Mus musculus Prkg1 (cGMP-dependent protein kinase 1) [P0C605]

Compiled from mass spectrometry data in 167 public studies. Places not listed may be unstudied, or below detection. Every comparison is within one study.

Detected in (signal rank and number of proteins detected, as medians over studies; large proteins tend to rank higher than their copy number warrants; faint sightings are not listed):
thoracic aorta | no. 740 of 7900 (1 study)
aortic root | no. 490 of 2400 (1 study)
mesangial cells | no. 660 of 3500 (1 study)
glomeruli | no. 1200 of 9700 (1 study)
pericytes | no. 920 of 5000 (1 study)
superior mesenteric artery | no. 640 of 2400 (1 study)
diaphragm | no. 1100 of 6100 (1 study)
middle cerebral artery | no. 480 of 1100 (1 study)
B16 cells | no. 1100 of 5600 (1 study)
small mesenteric artery | no. 500 of 1100 (1 study)
aorta | no. 800 of 2800 (6 studies, 540 to 2200)
kidney glomerulus | no. 1500 of 8800 (1 study)
dorsal root ganglion | no. 1500 of 7900 (3 studies, 1200 to 1800)
muscle | no. 1200 of 3500 (1 study)
lung tumor | no. 1500 of 5500 (1 study)
heart left ventricle | no. 1500 of 5000 (3 studies, 1200 to 1900)
circle of Willis | no. 1300 of 4000 (1 study)
lung | no. 1600 of 5700 (19 studies, middle half 1300 to 2000)
B16-F10 cells | no. 1800 of 7400 (1 study)
small intestine | no. 2000 of 6900 (1 study)
cancer-associated fibroblasts | no. 1800 of 5500 (1 study)
soleus muscle | no. 1700 of 4800 (5 studies, 1300 to 2900)
forebrain | no. 2300 of 7600 (1 study)
cortical astrocytes | no. 2200 of 6500 (1 study)
left atrium | no. 2000 of 5300 (2 studies, 1900 to 2100)
neural retina | no. 2200 of 6200 (2 studies, 2000 to 2400)
NSC-34 cells | no. 2200 of 6300 (1 study)
sciatic nerve | no. 2200 of 6400 (5 studies, 1300 to 2700)
cerebellum | no. 2100 of 5700 (8 studies, middle half 1700 to 2300)
cardiomyocytes | no. 2200 of 5800 (2 studies, 1600 to 2700)
right atrium | no. 2100 of 5500 (2 studies, 2000 to 2200)
lens fiber cells | no. 1400 of 2400 (1 study)
nucleus pulposus | no. 1900 of 4300 (1 study)
embryo head | no. 2500 of 7400 (1 study)
stomach | no. 2600 of 7700 (3 studies, 2500 to 3100)
cecum | no. 2000 of 4200 (1 study)
colon | no. 1900 of 3700 (10 studies, middle half 1200 to 2800)
calvarial osteoblasts | no. 2200 of 4800 (1 study)
cardiac outflow tract | no. 2500 of 6200 (1 study)
liver endothelial cells | no. 2000 of 4100 (1 study)
peripheral nerve | no. 1700 of 2900 (1 study)
embryonic fibroblasts | no. 2600 of 6700 (5 studies, 1100 to 5700)
Purkinje cells | no. 1700 of 2600 (1 study)
GT1-7 cells | no. 2100 of 4200 (1 study)
heart | no. 2300 of 4500 (18 studies, middle half 2000 to 2800)
muscle-tendon junction | no. 2000 of 3400 (1 study)
brain | no. 2900 of 7200 (10 studies, middle half 2800 to 3500)
glomerulus | no. 2700 of 6100 (3 studies, 1900 to 3400)
left ventricle | no. 2500 of 4900 (4 studies, 2400 to 2600)
lymph node fibroblastic reticular cells | no. 1900 of 2800 (1 study)
large intestine | no. 3100 of 7300 (1 study)
right ventricle | no. 2600 of 4900 (3 studies, 2000 to 2600)
fibroblasts | no. 3300 of 7900 (1 study)
lung fibroblasts | no. 3300 of 7100 (1 study)
skeletal muscle | no. 2500 of 3800 (5 studies, 1500 to 4300)
retina | no. 3000 of 5400 (6 studies, 1100 to 4300)
jejunum | no. 3500 of 7600 (2 studies, 1800 to 5200)
spleen | no. 3300 of 6600 (7 studies, 2100 to 4900)
brown adipose tissue | no. 3200 of 6300 (2 studies, 2300 to 4100)
intestine | no. 3600 of 7800 (2 studies, 2900 to 4300)
subcutaneous adipose tissue | no. 3900 of 8700 (1 study)
visceral adipose tissue | no. 4200 of 8700 (1 study)
tenocytes | no. 3500 of 6200 (1 study)
hippocampus | no. 3800 of 6500 (5 studies, 3000 to 4500)
thymus | no. 3500 of 5700 (2 studies, 1900 to 5200)
pancreatic islets | no. 4300 of 8500 (2 studies, 4200 to 4500)
kidney | no. 4000 of 6700 (6 studies, 2600 to 5000)
cerebral cortex | no. 4300 of 7700 (2 studies, 4000 to 4600)
brain endothelial cells | no. 3600 of 5500 (1 study)
ovary | no. 4100 of 6900 (2 studies, 2900 to 5400)
epididymal white adipose tissue | no. 3900 of 5900 (2 studies, 2700 to 5000)
liver | no. 4400 of 7200 (11 studies, middle half 3700 to 4900)
paw skin | no. 4300 of 6900 (2 studies, 4100 to 4500)
adipose tissue | no. 4500 of 6500 (1 study)

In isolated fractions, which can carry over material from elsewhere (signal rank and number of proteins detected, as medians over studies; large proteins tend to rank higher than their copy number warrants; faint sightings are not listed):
heart left ventricle, soluble fraction | no. 1000 of 5500 (1 study)
lung, extracellular vesicles | no. 890 of 3600 (1 study)

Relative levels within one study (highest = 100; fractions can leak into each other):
mesangial cells 100, podocytes 2, glomerular endothelial cells 2
brain 100, kidney 54, liver 53
lung 100, thymus 39
cerebellum 100, cerebral cortex 22
lung 100, stomach 82, large intestine 62, spleen 58, down to liver 14
dorsal root ganglion 100, sciatic nerve 83, paw skin 23, dorsal spinal cord 22
cerebellum 100, olfactory bulb 23, septum 21, hippocampus 21, down to striatum 14

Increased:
brain of C57BL/6J mice; 4 weeks vs 1 week of age: 2.4-fold (n=9)
hearts of adult C57BL/6J mice; Alpk3 W1538X mutant (control AAV9) vs wild type: 1.5-fold (n=5)
NP-40 soluble fraction of left ventricles of 14-17 week old mice; Rbm20 knockout vs wild type: 1.4-fold (n=4)
quiescent primary lung fibroblasts from mice, grown to confluence in culture; 450 mOsm/l medium vs 350 mOsm/l control, both at 37 °C: 1.4-fold (n=2)
cultured primary mouse mast cells; IgE and IL-33 vs untreated: 2.2-fold (n=4)
pancreatic islets of female mice; beta-cell Vps41 knockout vs floxed control: 3.4-fold (n=3)
back skin of mice; old vs young: 1.7-fold (n=4)
spleen of C57BL/6J mice; 4 weeks vs 1 week of age: 2-fold (n=10)

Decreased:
aorta arch of adult male Ldlr-/- mice; high-fat diet vs normal chow diet: 2-fold (n=5)
aorta segments of adult male Ldlr-/- mice; angiotensin II infusion vs saline: 2.5-fold (n=48)
aorta of Ldlr-deficient mice; high-fat diet vs regular chow diet, 6 months: 2.3-fold (n=4)
aortic arch of 10-week-old mice (formalin-fixed, paraffin-embedded); LmnaG609G/G609G progeria (Mmp13+/+) vs wild type: 1.5-fold (n=5)
decellularized extracellular matrix of colon from mice; DSS colitis day 10 vs healthy: 1.8-fold (n=5)
decellularized extracellular matrix of colon from mice; DSS colitis day 80 vs healthy: 2.8-fold (n=5)
mouse embryonic fibroblasts and early iPSC colonies during reprogramming with Yamanaka factors; day 3 vs day 0 of reprogramming, wild-type: 3.5-fold (n=3)
inguinal white adipose tissue of adult male C57BL/6J mice; high-fat diet-induced obesity vs chow-fed control: 2.6-fold (n=5)
kidney of C57BL/6J mice; 4 weeks vs 1 week of age: 1.8-fold (n=10)
Lin-negative leukemia stem cells sorted from spleens of leukemic mice; Slc6a6 (TauT) knockout vs wild type: 3.4-fold (n=5)
cultured primary mouse mast cells; IgE and IL-4 vs untreated: 1.6-fold (n=4)
allograft tumors of mouse melanoma cells grown in C57BL/6 mice; Ndufs4 knockout vs non-targeting control: 1.8-fold (n=4)
sciatic nerve of 4-week-old male mice; spared nerve injury vs sham surgery, 14 days after: 1.8-fold (n=6)
superior mesenteric artery of 14-week-old mice; smooth muscle-specific LRP1 knockout vs wild type: 2-fold (n=4)

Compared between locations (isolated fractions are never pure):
Mus musculus; cerebellum vs frontal cortex: 5.3-fold higher (n=8)
Mus musculus; distal vs proximal colon epithelium: 1.6-fold higher (n=4)
Mus musculus; dorsal spinal cord vs dorsal root ganglia: 4.5-fold lower (n=6)
Mus musculus; kidney vs brain: 1.9-fold lower (n=2)
Mus musculus; kidney vs brain: 1.5-fold lower (n=2)
heart tissue of mice; left atrium vs left ventricle: 1.8-fold higher (n=3)
Mus musculus; liver vs brain: 1.9-fold lower (n=2)
Mus musculus; liver vs brain: 1.7-fold lower (n=2)
Mus musculus; lung vs kidney: quantified only in lung (n=3)
Mus musculus nuclear extract; lung vs liver, ZT10: quantified only in Lung ZT10 (n=3)
Mus musculus; mesangial cells vs endothelial cells: 39-fold higher (n=5)
Mus musculus; thymus vs spleen: quantified only in thymus (n=3)